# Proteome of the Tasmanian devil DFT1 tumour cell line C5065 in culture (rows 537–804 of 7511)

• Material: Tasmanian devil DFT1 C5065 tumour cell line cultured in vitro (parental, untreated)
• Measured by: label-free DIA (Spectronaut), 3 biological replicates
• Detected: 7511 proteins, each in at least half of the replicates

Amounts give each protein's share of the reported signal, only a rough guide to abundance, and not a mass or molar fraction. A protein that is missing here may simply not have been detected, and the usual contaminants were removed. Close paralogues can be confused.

537. RBM14 RNA binding motif protein 14 — 0.028%
538. ACADSB Acyl-CoA dehydrogenase short/branched chain — 0.028%
539. PMP2 Peripheral myelin protein 2 — 0.028%
540. SLC25A1 Solute carrier family 25 member 1 — 0.028%
541. PSMD3 Proteasome 26S subunit, non-ATPase 3 — 0.028%
542. PIN1 Peptidyl-prolyl cis-trans isomerase — 0.028%
543. CCDC90B Coiled-coil domain containing 90B — 0.028%
544. RANBP1 RAN binding protein 1 — 0.028%
545. STAT3 Signal transducer and activator of transcription — 0.028%
546. DAD1 Dolichyl-diphosphooligosaccharide--protein glycosyltransferase subunit DAD1 — 0.028%
547. VDAC3 Voltage dependent anion channel 3 — 0.028%
548. GMPS GMP synthase (glutamine-hydrolyzing) — 0.027%
549. RAN GTP-binding nuclear protein Ran — 0.027%
550. RPS21 40S ribosomal protein S21 — 0.027%
551. GLA Alpha-galactosidase — 0.027%
552. DUSP15 Dual specificity phosphatase 15 — 0.027%
553. HMGN1 High mobility group nucleosome binding domain 1 — 0.027%
554. EIF3G Eukaryotic translation initiation factor 3 subunit G — 0.027%
555. MSRB3 Peptide-methionine (R)-S-oxide reductase — 0.027%
556. EIF3E Eukaryotic translation initiation factor 3 subunit E — 0.027%
557. DDB1 DNA damage-binding protein 1 — 0.027%
558. RTN3 Reticulon — 0.027%
559. VARS1 Valine--tRNA ligase — 0.027%
560. PREP Prolyl endopeptidase — 0.027%
561. EIF3L Eukaryotic translation initiation factor 3 subunit L — 0.027%
562. MPC2 Mitochondrial pyruvate carrier — 0.027%
563. GNAI2 G protein subunit alpha i2 — 0.027%
564. GFRA1 GDNF family receptor alpha-1 — 0.027%
565. PDCD6 Programmed cell death 6 — 0.027%
566. NUDC Nuclear migration protein nudC — 0.027%
567. MACROH2A2 Core histone macro-H2A — 0.026%
568. STT3A dolichyl-diphosphooligosaccharide--protein glycotransferase — 0.026%
569. EPRS1 Glutamyl-tRNA synthetase — 0.026%
570. ALDH9A1 Aldehyde dehydrogenase domain-containing protein — 0.026%
571. DLAT Acetyltransferase component of pyruvate dehydrogenase complex — 0.026%
572. FLNA Calponin-homology (CH) domain-containing protein — 0.026%
573. COPB2 Coatomer subunit beta' — 0.026%
574. SKP1 S-phase kinase-associated protein 1 — 0.026%
575. ACAT2 Acetyl-CoA acetyltransferase 2 — 0.026%
576. LOC100924697 RAB2A, member RAS oncogene family — 0.026%
577. PSMB2 Proteasome subunit beta — 0.026%
578. PSMC6 Proteasome 26S subunit, ATPase 6 — 0.026%
579. BUB3 BUB3 mitotic checkpoint protein — 0.026%
580. YWHAB Tyrosine 3-monooxygenase/tryptophan 5-monooxygenase activation protein beta — 0.026%
581. RRBP1 Ribosome receptor lysine/proline rich domain-containing protein — 0.026%
582. LOC100920101 Acidic leucine-rich nuclear phosphoprotein 32 family member — 0.026%
583. PLOD3 procollagen-lysine 5-dioxygenase — 0.026%
584. YARS1 Tyrosine--tRNA ligase — 0.026%
585. ACOT9 Acyl-CoA thioesterase 9 — 0.026%
586. PFKP ATP-dependent 6-phosphofructokinase — 0.026%
587. PAICS Phosphoribosylaminoimidazole carboxylase — 0.026%
588. ASAH1 ceramidase — 0.025%
589. HSPA4L Heat shock protein family A (Hsp70) member 4 like — 0.025%
590. MYBBP1A MYB binding protein 1a — 0.025%
591. SOD2 Superoxide dismutase — 0.025%
592. SEPTIN11 Septin — 0.025%
593. UBAP2L Ubiquitin associated protein 2 like — 0.025%
594. CNDP2 Carnosine dipeptidase 2 — 0.025%
595. HDAC1 Histone deacetylase 1 — 0.025%
596. PRXL2A Uncharacterized protein — 0.025%
597. CTBP1 C-terminal binding protein 1 — 0.025%
598. KRAS KRAS proto-oncogene, GTPase — 0.025%
599. ARCN1 Coatomer subunit delta — 0.025%
600. XPNPEP1 X-prolyl aminopeptidase 1 — 0.025%
601. PITPNA Phosphatidylinositol transfer protein alpha — 0.025%
602. IPO7 Importin 7 — 0.025%
603. DAZAP1 DAZ associated protein 1 — 0.025%
604. SND1 Staphylococcal nuclease domain-containing protein — 0.025%
605. ESYT1 Extended synaptotagmin 1 — 0.025%
606. COX4I1 Cytochrome c oxidase subunit 4 — 0.025%
607. LOC105751046 40S ribosomal protein S27 — 0.025%
608. THUMPD1 THUMP domain containing 1 — 0.024%
609. TOP2B DNA topoisomerase 2 — 0.024%
610. ACTR3 Uncharacterized protein — 0.024%
611. WDR1 WD repeat domain 1 — 0.024%
612. IARS1 isoleucine--tRNA ligase — 0.024%
613. FDPS Farnesyl pyrophosphate synthase — 0.024%
614. PSMA5 Proteasome subunit alpha type — 0.024%
615. LAMP2 Lysosomal associated membrane protein 2 — 0.024%
616. EIF3F Eukaryotic translation initiation factor 3 subunit F — 0.024%
617. PEPD Peptidase D — 0.024%
618. RPS27L 40S ribosomal protein S27 — 0.024%
619. DCPS m7GpppX diphosphatase — 0.024%
620. EIF2S2 Eukaryotic translation initiation factor 2 subunit beta — 0.024%
621. EIF6 Eukaryotic translation initiation factor 6 — 0.024%
622. HK1 hexokinase — 0.024%
623. EVL Enah/Vasp-like — 0.024%
624. LRPAP1 LDL receptor related protein associated protein 1 — 0.024%
625. CNBP CCHC-type zinc finger nucleic acid binding protein — 0.024%
626. LSM3 U6 snRNA-associated Sm-like protein LSm3 — 0.024%
627. SH3BGRL SH3 domain binding glutamate rich protein like — 0.024%
628. FKBP2 peptidylprolyl isomerase — 0.023%
629. SPCS3 Signal peptidase complex subunit 3 — 0.023%
630. SEPTIN2 Septin — 0.023%
631. PSIP1 PC4 and SFRS1 interacting protein 1 — 0.023%
632. ATP6V1A H(+)-transporting two-sector ATPase — 0.023%
633. TMED10 Transmembrane p24 trafficking protein 10 — 0.023%
634. MECP2 Methyl-CpG-binding protein 2 — 0.023%
635. SNRPG Small nuclear ribonucleoprotein G — 0.023%
636. ME3 Malic enzyme — 0.023%
637. DYNC1H1 Dynein cytoplasmic 1 heavy chain 1 — 0.023%
638. LOC100920165 Cytochrome b-c1 complex subunit Rieske, mitochondrial — 0.023%
639. CNP 2',3'-cyclic-nucleotide 3'-phosphodiesterase — 0.023%
640. REEP5 Receptor expression-enhancing protein — 0.023%
641. EIF4E Eukaryotic translation initiation factor 4E — 0.023%
642. DHX15 RNA helicase — 0.023%
643. RALA RAS like proto-oncogene A — 0.023%
644. MAGOHB Mago homolog B, exon junction complex subunit — 0.023%
645. ARPC3 Actin-related protein 2/3 complex subunit 3 — 0.023%
646. ELOB Ubiquitin-like domain-containing protein — 0.023%
647. ATP5IF1 ATPase inhibitor, mitochondrial — 0.023%
648. CAPNS1 Calpain small subunit 1 — 0.023%
649. SEC61A1 SEC61 translocon subunit alpha 1 — 0.023%
650. RBMX RRM domain-containing protein — 0.023%
651. FH Fumarate hydratase, mitochondrial — 0.023%
652. GFM1 Elongation factor G, mitochondrial — 0.023%
653. PAFAH1B1 Platelet-activating factor acetylhydrolase IB subunit alpha — 0.023%
654. ECHS1 Enoyl-CoA hydratase, short chain 1 — 0.023%
655. GSTK1 Glutathione S-transferase kappa — 0.023%
656. USP5 Ubiquitin carboxyl-terminal hydrolase — 0.023%
657. COPB1 Coatomer subunit beta — 0.023%
658. SF3B3 Splicing factor 3b subunit 3 — 0.023%
659. USO1 USO1 vesicle transport factor — 0.022%
660. BSG Basigin (Ok blood group) — 0.022%
661. SAMM50 SAMM50 sorting and assembly machinery component — 0.022%
662. ARPC2 Arp2/3 complex 34 kDa subunit — 0.022%
663. CORO6 Coronin — 0.022%
664. AHNAK2 PDZ domain-containing protein — 0.022%
665. AIMP1 Aminoacyl tRNA synthetase complex interacting multifunctional protein 1 — 0.022%
666. HSPH1 Heat shock protein family H (Hsp110) member 1 — 0.022%
667. PSMB5 Proteasome subunit beta — 0.022%
668. BZW2 Basic leucine zipper and W2 domains 2 — 0.022%
669. ACP1 Low molecular weight phosphotyrosine protein phosphatase — 0.022%
670. EPB41L2 Erythrocyte membrane protein band 4.1 like 2 — 0.022%
671. DHX9 RNA helicase — 0.022%
672. PSMD11 Proteasome 26S subunit, non-ATPase 11 — 0.022%
673. SNRNP200 Activating signal cointegrator 1 complex subunit 3 — 0.022%
674. ARL8A ADP ribosylation factor like GTPase 8A — 0.022%
675. CYC1 Cytochrome c1 — 0.022%
676. ACAT1 Acetyl-CoA acetyltransferase 1 — 0.022%
677. TXNDC12 Thioredoxin domain-containing protein 12 — 0.022%
678. CTTN Cortactin — 0.021%
679. RUVBL1 RuvB-like helicase — 0.021%
680. CFL2 ADF-H domain-containing protein — 0.021%
681. FUBP3 Far upstream element binding protein 3 — 0.021%
682. SSB Small RNA binding exonuclease protection factor La — 0.021%
683. P4HA2 procollagen-proline 4-dioxygenase — 0.021%
684. G3BP2 G3BP stress granule assembly factor 2 — 0.021%
685. PYGL Alpha-1,4 glucan phosphorylase — 0.021%
686. TSFM Elongation factor Ts, mitochondrial — 0.021%
687. GCN1 GCN1 activator of EIF2AK4 — 0.021%
688. NSFL1C NSFL1 cofactor p47 — 0.021%
689. TOP2A DNA topoisomerase 2 — 0.021%
690. CAT Catalase — 0.021%
691. GNS N-acetylglucosamine-6-sulfatase — 0.021%
692. PSMB3 Proteasome subunit beta — 0.021%
693. DCTN2 Dynactin subunit 2 — 0.021%
694. SGTA SGTA homodimerisation domain-containing protein — 0.021%
695. RUVBL2 RuvB-like helicase — 0.021%
696. PPA1 inorganic diphosphatase — 0.021%
697. IDE Insulin degrading enzyme — 0.021%
698. OGDH oxoglutarate dehydrogenase (succinyl-transferring) — 0.021%
699. TMEM43 Transmembrane protein 43 — 0.021%
700. TSEN34 tRNA-splicing endonuclease subunit Sen34 — 0.021%
701. PRPF8 Pre-mRNA processing factor 8 — 0.021%
702. ALDH6A1 Aldehyde dehydrogenase 6 family member A1 — 0.021%
703. AP2M1 AP-2 complex subunit mu — 0.021%
704. SURF4 Surfeit locus protein 4 — 0.021%
705. ATP2B1 Calcium-transporting ATPase — 0.021%
706. VPS29 Vacuolar protein sorting-associated protein 29 — 0.021%
707. TMED7 GOLD domain-containing protein — 0.021%
708. PMPCB Peptidase, mitochondrial processing subunit beta — 0.021%
709. CSTF3 Cleavage stimulation factor subunit 3 — 0.021%
710. LOC100916549 RRM domain-containing protein — 0.021%
711. SLC25A20 Solute carrier family 25 member 20 — 0.02%
712. ME2 Malic enzyme 2 — 0.02%
713. FARSB Phenylalanine--tRNA ligase beta subunit — 0.02%
714. LOC100924919 40S ribosomal protein S4 — 0.02%
715. ILF2 Interleukin enhancer binding factor 2 — 0.02%
716. RSU1 Ras suppressor protein 1 — 0.02%
717. LOC100925873 Globin family profile domain-containing protein — 0.02%
718. OLA1 Obg-like ATPase 1 — 0.02%
719. DHRS1 Dehydrogenase/reductase 1 — 0.02%
720. ATP5MF ATP synthase subunit f, mitochondrial — 0.02%
721. SART3 Spliceosome associated factor 3, U4/U6 recycling protein — 0.02%
722. PSMC4 AAA+ ATPase domain-containing protein — 0.02%
723. PRMT1 Protein arginine methyltransferase 1 — 0.02%
724. FBL Fibrillarin — 0.02%
725. LOC100916712 Actin gamma 1 — 0.02%
726. GPD2 Glycerol-3-phosphate dehydrogenase — 0.02%
727. LOC100925494 Scaffold attachment factor B — 0.02%
728. RARS1 Arginine--tRNA ligase, cytoplasmic — 0.02%
729. SRSF10 Serine and arginine rich splicing factor 10 — 0.02%
730. UBE2I UBC core domain-containing protein — 0.02%
731. RAB1B RAB1B, member RAS oncogene family — 0.02%
732. MICAL1 F-actin monooxygenase — 0.02%
733. PSME3 Proteasome activator subunit 3 — 0.02%
734. PARP1 Poly [ADP-ribose] polymerase — 0.02%
735. RNMT mRNA cap guanine-N7 methyltransferase — 0.02%
736. DBN1 Drebrin 1 — 0.02%
737. LSM4 U6 snRNA-associated Sm-like protein LSm4 — 0.02%
738. RRM1 Ribonucleoside-diphosphate reductase — 0.02%
739. PRKACA cAMP-dependent protein kinase — 0.02%
740. BCAP31 B-cell receptor-associated protein — 0.02%
741. SEPTIN9 Septin 9 — 0.02%
742. USP14 Ubiquitin carboxyl-terminal hydrolase — 0.02%
743. EIF4G1 Eukaryotic translation initiation factor 4 gamma 1 — 0.02%
744. G3W761 Endoplasmic reticulum resident protein 29 — 0.02%
745. NPEPPS Aminopeptidase — 0.02%
746. RPS29 Small ribosomal subunit protein uS14 — 0.02%
747. BZW1 W2 domain-containing protein — 0.02%
748. SNRPE Small nuclear ribonucleoprotein E — 0.019%
749. EIF1AX Eukaryotic translation initiation factor 4C — 0.019%
750. ESD S-formylglutathione hydrolase — 0.019%
751. PEA15 Astrocytic phosphoprotein PEA-15 — 0.019%
752. ARPC1B Actin-related protein 2/3 complex subunit — 0.019%
753. ATP1B3 Sodium/potassium-transporting ATPase subunit beta — 0.019%
754. TFG Trafficking from ER to golgi regulator — 0.019%
755. LARS1 leucine--tRNA ligase — 0.019%
756. PSMD7 MPN domain-containing protein — 0.019%
757. SF3B1 Splicing factor 3b subunit 1 — 0.019%
758. MAT2A S-adenosylmethionine synthase — 0.019%
759. FAM120A Family with sequence similarity 120A — 0.019%
760. LMAN2L Lectin, mannose binding 2 like — 0.019%
761. GET3 Guided entry of tail-anchored proteins factor 3, ATPase — 0.019%
762. LIMCH1 LIM zinc-binding domain-containing protein — 0.019%
763. NGFR Nerve growth factor receptor — 0.019%
764. EIF3K Eukaryotic translation initiation factor 3 subunit K — 0.019%
765. NUDT5 Nudix hydrolase 5 — 0.019%
766. PRXL2B Peroxiredoxin like 2B — 0.019%
767. ERP44 Endoplasmic reticulum protein 44 — 0.019%
768. TSN Translin — 0.019%
769. EP400 E1A binding protein p400 — 0.019%
770. GALE UDP-galactose-4-epimerase — 0.019%
771. SUCLA2 Succinate--CoA ligase — 0.019%
772. SCARB2 Scavenger receptor class B member 2 — 0.019%
773. CTNNA1 Catenin alpha 1 — 0.019%
774. EIF4G2 Eukaryotic translation initiation factor 4 gamma 2 — 0.019%
775. A0A7N4NZV7 E2 ubiquitin-conjugating enzyme — 0.019%
776. EIF4H Eukaryotic translation initiation factor 4H — 0.019%
777. TSPAN13 Tetraspanin 13 — 0.019%
778. COTL1 Coactosin like F-actin binding protein 1 — 0.019%
779. SPCS2 Signal peptidase complex subunit 2 — 0.019%
780. RPF1 Ribosome production factor 1 homolog — 0.019%
781. SSR3 Translocon-associated protein subunit gamma — 0.019%
782. ARSA Arylsulfatase A — 0.019%
783. EZR Ezrin — 0.019%
784. DTYMK dTMP kinase — 0.018%
785. LOC100919695 EF-hand domain-containing protein — 0.018%
786. PSMD8 26S proteasome non-ATPase regulatory subunit 8 — 0.018%
787. LOC116420230 HAUS augmin like complex subunit 7 — 0.018%
788. SNRPD1 Small nuclear ribonucleoprotein Sm D1 — 0.018%
789. FEN1 Flap endonuclease 1 — 0.018%
790. ACTR2 Actin related protein 2 — 0.018%
791. ADSL Adenylosuccinate lyase — 0.018%
792. EIF5 Eukaryotic translation initiation factor 5 — 0.018%
793. ETFDH Electron transfer flavoprotein-ubiquinone oxidoreductase — 0.018%
794. DST SH3 domain-containing protein — 0.018%
795. PPP1R7 Protein phosphatase 1 regulatory subunit 7 — 0.018%
796. RAB2A RAB2A, member RAS oncogene family — 0.018%
797. IMPDH2 Inosine-5'-monophosphate dehydrogenase — 0.018%
798. LOC100933548 Cathepsin L — 0.018%
799. GLDC Glycine cleavage system P protein — 0.018%
800. ATP6V0D1 ATPase H+ transporting V0 subunit d1 — 0.018%
801. SRI Sorcin — 0.018%
802. P4HA1 procollagen-proline 4-dioxygenase — 0.018%
803. EDF1 Endothelial differentiation related factor 1 — 0.018%
804. KIF5B Kinesin-like protein — 0.018%